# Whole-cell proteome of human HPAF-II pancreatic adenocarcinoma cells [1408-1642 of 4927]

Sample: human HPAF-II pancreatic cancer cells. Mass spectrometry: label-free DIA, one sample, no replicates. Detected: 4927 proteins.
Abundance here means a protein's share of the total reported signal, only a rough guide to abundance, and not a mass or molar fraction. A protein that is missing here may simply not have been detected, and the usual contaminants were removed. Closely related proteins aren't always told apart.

1408. IGF2R, Cation-independent mannose-6-phosphate receptor  69 ppm
1409. MRPL17, Large ribosomal subunit protein bL17m  69 ppm
1410. HK2, Hexokinase-2  69 ppm
1411. GOLGB1, Golgin subfamily B member 1  69 ppm
1412. DCPS, m7GpppX diphosphatase  69 ppm
1413. PPP1CB, Serine/threonine-protein phosphatase PP1-beta catalytic subunit  69 ppm
1414. PLCB3, 1-phosphatidylinositol 4,5-bisphosphate phosphodiesterase beta-3  69 ppm
1415. PLAA, Phospholipase A-2-activating protein  69 ppm
1416. RAB8A, Ras-related protein Rab-8A  69 ppm
1417. MRPL13, Large ribosomal subunit protein uL13m  69 ppm
1418. NAPA, Alpha-soluble NSF attachment protein  68 ppm
1419. CELF1, CUGBP Elav-like family member 1  68 ppm
1420. ABHD10, Palmitoyl-protein thioesterase ABHD10, mitochondrial  68 ppm
1421. LYAR, Cell growth-regulating nucleolar protein  68 ppm
1422. FAM136A, Protein FAM136A  68 ppm
1423. BLVRA, Biliverdin reductase A  68 ppm
1424. MIX23, Protein MIX23  68 ppm
1425. GOLGA3, Golgin subfamily A member 3  68 ppm
1426. DNAJC8, DnaJ homolog subfamily C member 8  68 ppm
1427. PTGES2, Prostaglandin E synthase 2  68 ppm
1428. EBNA1BP2, Probable rRNA-processing protein EBP2  67 ppm
1429. SF3B5, Splicing factor 3B subunit 5  67 ppm
1430. TMEM33, Transmembrane protein 33  67 ppm
1431. GGCT, Gamma-glutamylcyclotransferase  67 ppm
1432. POF1B, Protein POF1B  67 ppm
1433. NCBP1, Nuclear cap-binding protein subunit 1  67 ppm
1434. SART1, U4/U6.U5 tri-snRNP-associated protein 1  67 ppm
1435. IARS2, Isoleucine--tRNA ligase, mitochondrial  67 ppm
1436. CBX5, Chromobox protein homolog 5  67 ppm
1437. PSMD4, 26S proteasome non-ATPase regulatory subunit 4  67 ppm
1438. DGKA, Diacylglycerol kinase alpha  67 ppm
1439. SMAD3, Mothers against decapentaplegic homolog 3  67 ppm
1440. NDUFS2, NADH dehydrogenase [ubiquinone] iron-sulfur protein 2, mitochondrial  67 ppm
1441. ACOT7, Cytosolic acyl coenzyme A thioester hydrolase  67 ppm
1442. POLR2H, DNA-directed RNA polymerases I, II, and III subunit RPABC3  66 ppm
1443. SURF4, Surfeit locus protein 4  66 ppm
1444. PCBD1, Pterin-4-alpha-carbinolamine dehydratase  66 ppm
1445. SAMD9, Sterile alpha motif domain-containing protein 9  66 ppm
1446. ERAP1, Endoplasmic reticulum aminopeptidase 1  66 ppm
1447. AGPS, Alkyldihydroxyacetonephosphate synthase, peroxisomal  66 ppm
1448. IFI16, Gamma-interferon-inducible protein 16  66 ppm
1449. DNAJC9, DnaJ homolog subfamily C member 9  66 ppm
1450. ATP1B1, Sodium/potassium-transporting ATPase subunit beta-1  66 ppm
1451. MRPS22, Small ribosomal subunit protein mS22  66 ppm
1452. ENSA, Alpha-endosulfine  66 ppm
1453. APLP2, Amyloid beta precursor like protein 2  66 ppm
1454. NAGK, N-acetyl-D-glucosamine kinase  66 ppm
1455. RFC2, Replication factor C subunit 2  65 ppm
1456. ATAD1, Outer mitochondrial transmembrane helix translocase  65 ppm
1457. MT-ATP6, ATP synthase F(0) complex subunit a  65 ppm
1458. ALPP, Alkaline phosphatase, placental type  65 ppm
1459. CAV2, Caveolin-2  65 ppm
1460. RRAS2, Ras-related protein R-Ras2  65 ppm
1461. RRP9, U3 small nucleolar RNA-interacting protein 2  65 ppm
1462. EDC4, Enhancer of mRNA-decapping protein 4  65 ppm
1463. FBP1, Fructose-1,6-bisphosphatase 1  65 ppm
1464. WDR43, WD repeat-containing protein 43  65 ppm
1465. PTPN12, Tyrosine-protein phosphatase non-receptor type 12  65 ppm
1466. GALNT7, N-acetylgalactosaminyltransferase 7  65 ppm
1467. SNRNP40, U5 small nuclear ribonucleoprotein 40 kDa protein  65 ppm
1468. GIPC1, PDZ domain-containing protein GIPC1  65 ppm
1469. CYP2S1, Cytochrome P450 2S1  65 ppm
1470. ARPC1A, Actin-related protein 2/3 complex subunit 1A  65 ppm
1471. NAXE, NAD(P)H-hydrate epimerase  65 ppm
1472. NUP107, Nuclear pore complex protein Nup107  64 ppm
1473. SLIRP, SRA stem-loop-interacting RNA-binding protein, mitochondrial  64 ppm
1474. FAM162A, Protein FAM162A  64 ppm
1475. WDR5, WD repeat-containing protein 5  64 ppm
1476. TIMM13, Mitochondrial import inner membrane translocase subunit Tim13  64 ppm
1477. PPP6R3, Serine/threonine-protein phosphatase 6 regulatory subunit 3  64 ppm
1478. KPNA4, Importin subunit alpha-3  64 ppm
1479. HDAC1, Histone deacetylase 1  64 ppm
1480. NDUFAF2, NADH dehydrogenase [ubiquinone] 1 alpha subcomplex assembly factor 2  64 ppm
1481. SEPHS1, Selenide, water dikinase 1  64 ppm
1482. MGME1, Mitochondrial genome maintenance exonuclease 1  64 ppm
1483. MSH2, DNA mismatch repair protein Msh2  64 ppm
1484. MRPS27, Small ribosomal subunit protein mS27  64 ppm
1485. RAB27B, Ras-related protein Rab-27B  64 ppm
1486. UBTF, Nucleolar transcription factor 1  63 ppm
1487. THYN1, Thymocyte nuclear protein 1  63 ppm
1488. PSMD9, 26S proteasome non-ATPase regulatory subunit 9  63 ppm
1489. SUPT5H, Transcription elongation factor SPT5  63 ppm
1490. MET, Hepatocyte growth factor receptor  63 ppm
1491. SPTBN2, Spectrin beta chain, non-erythrocytic 2  63 ppm
1492. NUCB2, Nucleobindin-2  63 ppm
1493. RPL29, Large ribosomal subunit protein eL29  63 ppm
1494. IDH3B, Isocitrate dehydrogenase [NAD] subunit beta, mitochondrial  63 ppm
1495. TBL1XR1, F-box-like/WD repeat-containing protein TBL1XR1  63 ppm
1496. CHERP, Calcium homeostasis endoplasmic reticulum protein  63 ppm
1497. GALNT3, Polypeptide N-acetylgalactosaminyltransferase 3  63 ppm
1498. RPAP3, RNA polymerase II-associated protein 3  62 ppm
1499. PES1, Pescadillo homolog  62 ppm
1500. TNPO3, Transportin-3  62 ppm
1501. TMED5, Transmembrane emp24 domain-containing protein 5  62 ppm
1502. LSM4, U6 snRNA-associated Sm-like protein LSm4  62 ppm
1503. ATXN10, Ataxin-10  62 ppm
1504. LLGL2, LLGL scribble cell polarity complex component 2  62 ppm
1505. NCAPD2, Condensin complex subunit 1  62 ppm
1506. PTGES, Prostaglandin E synthase  62 ppm
1507. UBE2K, Ubiquitin-conjugating enzyme E2 K  62 ppm
1508. VILL, Villin-like protein  62 ppm
1509. KYNU, Kynureninase  62 ppm
1510. ACSF2, Medium-chain acyl-CoA ligase ACSF2, mitochondrial  62 ppm
1511. C1QBP, Complement component 1 Q subcomponent-binding protein, mitochondrial  62 ppm
1512. SLTM, SAFB-like transcription modulator  61 ppm
1513. STXBP3, Syntaxin-binding protein 3  61 ppm
1514. RAD21, Double-strand-break repair protein rad21 homolog  61 ppm
1515. METAP1, Methionine aminopeptidase 1  61 ppm
1516. RASA1, Ras GTPase-activating protein 1  61 ppm
1517. SOD2, Superoxide dismutase [Mn], mitochondrial  61 ppm
1518. THOC3, THO complex subunit 3  61 ppm
1519. THOP1, Thimet oligopeptidase  61 ppm
1520. PRPF40A, Pre-mRNA-processing factor 40 homolog A  61 ppm
1521. PITPNB, Phosphatidylinositol transfer protein beta isoform  61 ppm
1522. ZC3H15, Zinc finger CCCH domain-containing protein 15  61 ppm
1523. ATP6V1C1, V-type proton ATPase subunit C 1  61 ppm
1524. RPA2, Replication protein A 32 kDa subunit  61 ppm
1525. OAT, Ornithine aminotransferase, mitochondrial  61 ppm
1526. TOP2B, DNA topoisomerase 2-beta  61 ppm
1527. PAFAH1B2, Platelet-activating factor acetylhydrolase IB subunit alpha2  60 ppm
1528. TPP2, Tripeptidyl-peptidase 2  60 ppm
1529. KRAS, GTPase KRas  60 ppm
1530. SACM1L, Phosphatidylinositol-3-phosphatase SAC1  60 ppm
1531. PUS7, Pseudouridylate synthase 7 homolog  60 ppm
1532. SDHB, Succinate dehydrogenase [ubiquinone] iron-sulfur subunit, mitochondrial  60 ppm
1533. PLAU, Urokinase-type plasminogen activator  60 ppm
1534. PMPCB, Mitochondrial-processing peptidase subunit beta  60 ppm
1535. EPB41L2, Band 4.1-like protein 2  60 ppm
1536. PAPSS1, Bifunctional 3'-phosphoadenosine 5'-phosphosulfate synthase 1  60 ppm
1537. PTK2, Focal adhesion kinase 1  60 ppm
1538. HGS, Hepatocyte growth factor-regulated tyrosine kinase substrate  60 ppm
1539. GNG12, Guanine nucleotide-binding protein G(I)/G(S)/G(O) subunit gamma-12  60 ppm
1540. HTATSF1, 17S U2 SnRNP complex component HTATSF1  60 ppm
1541. PDS5B, Sister chromatid cohesion protein PDS5 homolog B  60 ppm
1542. IFITM3, Interferon-induced transmembrane protein 3  60 ppm
1543. HLA-C, HLA class I histocompatibility antigen, C alpha chain  60 ppm
1544. PRKAG1, 5'-AMP-activated protein kinase subunit gamma-1  60 ppm
1545. AK3, GTP:AMP phosphotransferase AK3, mitochondrial  60 ppm
1546. TXNL1, Thioredoxin-like protein 1  60 ppm
1547. ABCF2, ATP-binding cassette sub-family F member 2  59 ppm
1548. WASHC5, WASH complex subunit 5  59 ppm
1549. APRT, Adenine phosphoribosyltransferase  59 ppm
1550. DNAJA1, DnaJ homolog subfamily A member 1  59 ppm
1551. COPS6, COP9 signalosome complex subunit 6  59 ppm
1552. BDH1, D-beta-hydroxybutyrate dehydrogenase, mitochondrial  59 ppm
1553. SAP18, Histone deacetylase complex subunit SAP18  59 ppm
1554. SRP54, Signal recognition particle subunit SRP54  59 ppm
1555. SLC25A10, Mitochondrial dicarboxylate carrier  59 ppm
1556. FLOT1, Flotillin-1  59 ppm
1557. CUL3, Cullin-3  59 ppm
1558. NT5C2, Cytosolic purine 5'-nucleotidase  59 ppm
1559. INPP4B, Inositol polyphosphate 4-phosphatase type II  59 ppm
1560. WDR18, WD repeat-containing protein 18  59 ppm
1561. ADD3, Gamma-adducin  59 ppm
1562. PSPC1, Paraspeckle component 1  59 ppm
1563. ARFGEF2, Brefeldin A-inhibited guanine nucleotide-exchange protein 2  59 ppm
1564. SNX1, Sorting nexin-1  59 ppm
1565. UCHL3, Ubiquitin carboxyl-terminal hydrolase isozyme L3  58 ppm
1566. PELP1, Proline-, glutamic acid- and leucine-rich protein 1  58 ppm
1567. TP53BP1, TP53-binding protein 1  58 ppm
1568. PRPSAP2, Phosphoribosyl pyrophosphate synthase-associated protein 2  58 ppm
1569. RAE1, mRNA export factor RAE1  58 ppm
1570. CUL1, Cullin-1  58 ppm
1571. P4HA1, Prolyl 4-hydroxylase subunit alpha-1  58 ppm
1572. TMCO1, Calcium load-activated calcium channel  58 ppm
1573. PLPBP, Pyridoxal phosphate homeostasis protein  58 ppm
1574. DARS2, Aspartate--tRNA ligase, mitochondrial  57 ppm
1575. TM9SF2, Transmembrane 9 superfamily member 2  57 ppm
1576. DENR, Density-regulated protein  57 ppm
1577. MMAB, Corrinoid adenosyltransferase MMAB  57 ppm
1578. EIF3K, Eukaryotic translation initiation factor 3 subunit K  57 ppm
1579. PSMA2, Proteasome subunit alpha type-2  57 ppm
1580. DIS3, Exosome complex exonuclease RRP44  57 ppm
1581. EMC2, ER membrane protein complex subunit 2  57 ppm
1582. DHRS7, Dehydrogenase/reductase SDR family member 7  57 ppm
1583. NUP133, Nuclear pore complex protein Nup133  57 ppm
1584. SNX5, Sorting nexin-5  57 ppm
1585. NDUFV1, NADH dehydrogenase [ubiquinone] flavoprotein 1, mitochondrial  57 ppm
1586. CKMT1A, Creatine kinase U-type, mitochondrial  57 ppm
1587. ADAM10, Disintegrin and metalloproteinase domain-containing protein 10  57 ppm
1588. MBOAT7, Membrane-bound acylglycerophosphatidylinositol O-acyltransferase MBOAT7  56 ppm
1589. GLS, Glutaminase kidney isoform, mitochondrial  56 ppm
1590. BMS1, Ribosome biogenesis protein BMS1 homolog  56 ppm
1591. ARL8B, ADP-ribosylation factor-like protein 8B  56 ppm
1592. PPIF, Peptidyl-prolyl cis-trans isomerase F, mitochondrial  56 ppm
1593. MTA2, Metastasis-associated protein MTA2  56 ppm
1594. LAMC2, Laminin subunit gamma-2  56 ppm
1595. PKN2, Serine/threonine-protein kinase N2  56 ppm
1596. ARHGAP18, Rho GTPase-activating protein 18  56 ppm
1597. RBM17, Splicing factor 45  56 ppm
1598. GFM1, Elongation factor G, mitochondrial  56 ppm
1599. ENDOD1, Endonuclease domain-containing 1 protein  56 ppm
1600. SLC20A2, Sodium-dependent phosphate transporter 2  56 ppm
1601. ARFGAP2, ADP-ribosylation factor GTPase-activating protein 2  56 ppm
1602. AP2A2, AP-2 complex subunit alpha-2  55 ppm
1603. ILVBL, 2-hydroxyacyl-CoA lyase 2  55 ppm
1604. BOP1, Ribosome biogenesis protein BOP1  55 ppm
1605. TMEM87A, Transmembrane protein 87A  55 ppm
1606. SRSF11, Serine/arginine-rich splicing factor 11  55 ppm
1607. ELMO2, Engulfment and cell motility protein 2  55 ppm
1608. ANLN, Anillin  55 ppm
1609. HMGB3, High mobility group protein B3  55 ppm
1610. SCRIB, Protein scribble homolog  55 ppm
1611. EWSR1, RNA-binding protein EWS  55 ppm
1612. TUBA8, Tubulin alpha-8 chain  55 ppm
1613. NUP85, Nuclear pore complex protein Nup85  55 ppm
1614. TSPAN8, Tetraspanin-8  55 ppm
1615. DDX19A, ATP-dependent RNA helicase DDX19A  55 ppm
1616. PARVA, Alpha-parvin  55 ppm
1617. PEPD, Xaa-Pro dipeptidase  55 ppm
1618. TMBIM6, Bax inhibitor 1  55 ppm
1619. ZC3H14, Zinc finger CCCH domain-containing protein 14  55 ppm
1620. DPY19L1, Protein C-mannosyl-transferase DPY19L1  55 ppm
1621. GNAI3, Guanine nucleotide-binding protein G(i) subunit alpha-3  54 ppm
1622. CISD2, CDGSH iron-sulfur domain-containing protein 2  54 ppm
1623. DNAJC11, DnaJ homolog subfamily C member 11  54 ppm
1624. STRN3, Striatin-3  54 ppm
1625. PLRG1, Pleiotropic regulator 1  54 ppm
1626. TMX3, Protein disulfide-isomerase TMX3  54 ppm
1627. PPME1, Protein phosphatase methylesterase 1  54 ppm
1628. ABLIM1, Actin-binding LIM protein 1  54 ppm
1629. DDX24, ATP-dependent RNA helicase DDX24  54 ppm
1630. NENF, Neudesin  54 ppm
1631. SEH1L, Nucleoporin SEH1  54 ppm
1632. LSM6, U6 snRNA-associated Sm-like protein LSm6  54 ppm
1633. DNAJC2, DnaJ homolog subfamily C member 2  54 ppm
1634. OCLN, Occludin  54 ppm
1635. SLC25A22, Mitochondrial glutamate carrier 1  53 ppm
1636. PDXDC1, Pyridoxal-dependent decarboxylase domain-containing protein 1  53 ppm
1637. PBDC1, Protein PBDC1  53 ppm
1638. ARHGEF15, Rho guanine nucleotide exchange factor 15  53 ppm
1639. GOLM1, Golgi membrane protein 1  53 ppm
1640. IK, Protein Red  53 ppm
1641. PRPF31, U4/U6 small nuclear ribonucleoprotein Prp31  53 ppm
1642. SMPD4, Sphingomyelin phosphodiesterase 4  53 ppm